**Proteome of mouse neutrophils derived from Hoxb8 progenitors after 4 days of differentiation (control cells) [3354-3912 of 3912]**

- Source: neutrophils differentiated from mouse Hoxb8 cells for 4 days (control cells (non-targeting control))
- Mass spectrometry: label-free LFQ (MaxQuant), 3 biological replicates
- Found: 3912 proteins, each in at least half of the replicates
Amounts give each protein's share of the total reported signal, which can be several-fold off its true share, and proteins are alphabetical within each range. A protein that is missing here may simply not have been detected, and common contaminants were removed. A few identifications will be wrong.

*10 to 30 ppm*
- Aamp
- Abhd16a
- Acot2
- Acox1
- Acy1
- Agap2
- Agk
- Ahctf1
- Akap8l
- Apobec3
- Arid4a
- Arih2
- Arrdc1
- Atad2
- Aurkb
- Bacc1
- Bpnt1
- Calcrl
- Ccdc51
- Cdc23
- Cep250
- Clec5a
- Cmss1
- Cntrl
- Cog2
- Cog4
- Commd1
- Ctdspl2
- Ctr9
- Dars2
- Ddx41
- Ddx47
- Ddx51
- Dffa
- Dhx36
- Dyrk1a
- Efl1
- Elp4
- Esf1
- Exosc8
- Fam241a
- Fhip1b
- Gale
- Gatad2a
- Gdap2
- Gins3
- Gnl3
- Golga4
- Golgb1
- Grsf1
- Grwd1
- Gtf2e1
- Gtf3c1
- Gxylt1
- Hdac3
- Hexim1
- Hmgcr
- Ifih1
- Igf1r
- Imp3
- Insr
- Ints1
- Ints6
- Ints7
- Ints9
- Itfg1
- Iws1
- Kdm5c
- Keap1
- Kpna6
- Krit1
- Ktn1
- Kyat3
- Lemd2
- Marchf5
- Max
- Mdn1
- Med17
- Mfn2
- Mipep
- Mphosph6
- Mrpl41
- Mrps17
- Mtch1
- Mthfs
- N4bp2l1
- Ndst1
- Ndufa11
- Nop2
- Npm3
- Nsa2
- Nsd2
- Ogfod1
- Pafah2
- Pak1ip1
- Pam16
- Paox
- Parg
- Pbk
- Pdcd11
- Pex5
- Pfkm
- Pld4
- Pold2
- Pold3
- Pqbp1
- Prodh
- Prpf39
- Ptgr3
- Rabl6
- Ralbp1
- Rbbp6
- Rbm27
- Rilpl2
- Ripor2
- Rps29
- Rsrc2
- Rtf1
- Rxrb
- Samd9l
- Sbno1
- Scrn2
- Sema4d
- Serinc1
- Sh2b2
- Sirt7
- Skic3
- Slc4a1ap
- Smg8
- Spast
- Steep1
- Taf5
- Tbc1d10b
- Tbcc
- Tbl1xr1
- Tbl3
- Tbxas1
- Tfdp1
- Tgoln1/Tgoln2
- Tia1
- Tmem40
- Tmem59
- Tmx2
- Tor1b
- Trappc4
- Trmt5
- Ttc1
- Ube2z
- Ubl4a
- Usp19
- Usp3
- Vps53
- Wdr36
- Wdr6
- Xpo6
- Ylpm1
- Ypel5
- Zc3h4
- Zfr
- Zfyve1
- Zmynd8

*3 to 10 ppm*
- Aars2
- Aatf
- Abcb1a
- Abcb8
- Acad10
- Acbd6
- Adnp
- Adprs
- Agap3
- Akr1c13
- Alad
- Alg3
- Anapc1
- Ankhd1
- Ankmy2
- Ankzf1
- Arhgap18
- Armcx3
- Arpc1a
- Asb6
- Ascc2
- Ascc3
- Atg2a
- Atxn3
- Bach1
- Bloc1s5
- Bltp3b
- Bmp2k
- Bms1
- Bnip2/Atcay
- Bod1l
- Bola1
- Brd1
- Brd2
- Btd
- Carm1
- Ccdc124
- Ccdc25
- Ccdc9
- Ccnh
- Ccnt1
- Ccs
- Cd2bp2
- Cd93
- Cdc16
- Cdc45
- Cebpz
- Cep128
- Cep170
- Cfdp1
- Cgas
- Chaf1a
- Chaf1b
- Chd8
- Chkb
- Chlsn
- Cip2a
- Clasp2
- Clec2d/Clec2g
- Clic4
- Cltb
- Cnbp
- Cnnm4
- Coq5
- Cox20
- Cpped1
- Cpsf4
- Cstf3
- Ctu2
- Cux1
- Cwc22
- Cxxc1
- Cyp4f3
- Dcaf5
- Ddx31
- Ddx49
- Ddx50
- Ddx56
- Dennd3
- Dennd4c
- Dhodh
- Dhx37
- Dicer1
- Dis3l
- Dis3l2
- Dlg1
- Dmap1
- Dnttip2
- Dst
- Dync1li2
- Ehd3
- Eif2ak4
- Eif2b1
- Eif2b5
- Eif2d
- Eif4enif1
- Elac2
- Elmo2
- Epn1
- Erbin
- Eri1
- Ero1b
- Exosc9
- Fadd
- Fads1
- Fam177a1
- Fam20b
- Fbxo22
- Fcho1
- Fnbp4
- Fnta
- Foxp1
- Ftsj3
- Fubp3
- Gemin4
- Gfm2
- Gga3
- Gigyf2
- Gimap1
- Glmn
- Golga5
- Gpkow
- Gvin1
- Haus5
- Hccs
- Heatr3
- Herc2
- Hgh1
- Hmgxb4
- Hmmr
- Hscb
- Hspbp1
- Hypk
- Icam2
- Ilkap
- Ints4
- Ipo4
- Irf2bp1
- Kat7
- Kdm4a
- Kdm6b
- Kif21b
- Kifbp
- Klc3
- Klhdc4
- Klhl9/Klhl13
- Larp4
- Lars2
- Lias
- Lig3
- Lin7c
- Lrrc20
- Lrrc8d
- Ly75
- Lyar
- Madd
- Map2k6
- Map3k4
- Map3k5
- Map4k5
- Mcat
- Med1
- Med24
- Mettl16
- Mfn1
- Mknk1
- Mlf2
- Mlh1
- Mphosph10
- Mppe1
- Mrpl14
- Mrpl16
- Mrpl20
- Mrpl40
- Mrpl48
- Mrpl54
- Mrps18b
- Mrto4
- Msi2
- Msto1
- Mta1
- Mtmr1
- Mycbp2
- N4bp1
- Naa20
- Naa25
- Nacc1
- Ncbp3
- Ndufa7
- Ndufaf7
- Ndufs5
- Ndufv3
- Nedd1
- Niban2
- Nif3l1
- Nme4
- Nmnat1
- Nmnat3
- Noa1
- Noc2l
- Nol11
- Nol6
- Nolc1
- Nsmce3
- Nubpl
- Nudcd1
- Nudt16l1
- Nudt9
- Nup153
- Nup50
- Orc1
- Otulinl
- P4ha1
- Pafah1b3
- Pan3
- Parvb
- Patl1
- Pcf11
- Pcm1
- Pcnt
- Pdcl
- Pde12
- Pdk1
- Pex19
- Pgam5
- Pgm2l1
- Phf3
- Phf6
- Phf8
- Pih1d1
- Pik3c3
- Plcb3
- Pmf1
- Pno1
- Poglut2
- Pola1
- Pole3
- Polr1c
- Pop1
- Pop4
- Ppat
- Ppfia1
- Ppp1r12b
- Ppp1r12c
- Ppp4r2
- Prim1
- Prkag2
- Prkrip1
- Prr14
- Prrc2a
- Psme4
- Psmg1
- Psph
- Pter
- Ptpn23
- Ptpn9
- Pus7
- Pwp2
- Pxylp1
- Uncharacterized protein C11orf98 homolog (Q9D937)
- Qrich1
- Rab22a
- Rab37
- Rabgef1
- Rad54l2
- Rasa1
- Rasa2
- Rassf4
- Rbck1
- Rbl1
- Rbm33
- Rbm6
- Rcn2
- Reep3
- Relch
- Rif1
- Rnf113a2
- Rnf149
- Rnf2
- Rngtt
- Rprd1a
- Rrp1
- Rrp12
- Rrp1b
- Rsf1
- Saal1
- Sap130
- Scaf11
- Sccpdh
- Scyl3
- Sdhd
- Sec24a
- Sec24b
- Sephs2
- Serhl
- Sfr1
- Sfswap
- Sgf29
- Shcbp1
- Sigirr
- Sik3
- Sike1
- Sirpd
- Slain2
- Slc38a10
- Slc39a7
- Slu7
- Smad4
- Smarcad1
- Smg5
- Snip1
- Snx4
- Spata13
- Spin1
- Ssh2
- Strbp
- Suds3
- Supt4h1b/Supt4h1a
- Syf2
- Syvn1
- Szrd1
- Tacc3
- Taf4
- Taf5l
- Tcof1
- Tgfb1
- Thap11
- Thoc7
- Tiam1
- Timeless
- Timm17b
- Tnfsf14
- Topbp1
- Trim56
- Trmt2a
- Trmt6
- Trpm7
- Tsc1
- Tsen34
- Tsr1
- Tssc4
- Ttc9c
- Tubgcp4
- Txlna
- Txn2
- Txndc9
- Ubap2
- Ube2g2
- Ube2v2
- Ube3c
- Ube4b
- Ubqln4
- Ubr7
- Uck2
- Uhrf1
- Uqcc3
- Urb1
- Usp10
- Utp11
- Utp15
- Utp20
- Virma
- Vps13a
- Vps4a
- Vps52
- Washc3
- Wdfy3
- Wdr3
- Wdr33
- Wdr43
- Wdr75
- Wipi1
- Wls
- Wrnip1
- Xpo4
- Zc3h14
- Zc3hc1
- Zfp971
- Zmat2
- Zmym4
- Zwilch

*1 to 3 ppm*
- Bysl
- Cluh
- Ctnnd1
- Ddx27
- Ebna1bp2
- Gemin5
- Kit
- Noc4l
- Nop14
- Otud4
- Ramp1
- Rpap3
- Rrm2
- Tp53bp1
- Wdhd1
- Wwp2

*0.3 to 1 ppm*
- Impdh1